Title: CENPV – GFA domain-containing protein in Cavia porcellus

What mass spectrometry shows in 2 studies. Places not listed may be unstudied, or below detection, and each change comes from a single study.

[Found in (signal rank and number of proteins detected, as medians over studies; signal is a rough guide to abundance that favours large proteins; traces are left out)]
retina  #640 of 6600 (1 study)
sclera  #1400 of 6100 (1 study)
cochlea  #640 of 1300 (1 study)
choroid  #1600 of 6700 (1 study)